**NSF (Vesicle-fusing ATPase) in Oryza sativa**

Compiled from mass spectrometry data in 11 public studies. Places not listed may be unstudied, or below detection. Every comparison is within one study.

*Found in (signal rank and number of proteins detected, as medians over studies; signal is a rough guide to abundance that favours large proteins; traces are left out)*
leaf (Oryza sativa with Magnaporthe oryzae): no. 270 of 2300 (1 study)
anther: no. 290 of 1700 (1 study)
leaf: no. 590 of 6800 (6 studies, 340 to 5300)
shoot (Oryza sativa with Rhizoctonia solani): no. 640 of 4300 (1 study)
shoot: no. 710 of 4300 (1 study)
seed: no. 1200 of 6000 (1 study)
seedling: no. 1100 of 4200 (1 study)
cultured cells: no. 1200 of 1900 (1 study)

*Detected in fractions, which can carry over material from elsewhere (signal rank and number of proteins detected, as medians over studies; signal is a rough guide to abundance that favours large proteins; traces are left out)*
leaf sheath, plasma membrane: no. 52 of 1900 (1 study)
leaf, plasma membrane: no. 95 of 2000 (1 study)
etiolated seedling, plasma membrane: no. 96 of 1500 (1 study)
shoot, extracellular vesicles: no. 680 of 3900 (1 study)
shoot, extracellular vesicles (Oryza sativa with Rhizoctonia solani): no. 680 of 3300 (1 study)

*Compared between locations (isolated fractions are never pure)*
Oryza sativa; seed vs leaf: 1.9× lower (n=3)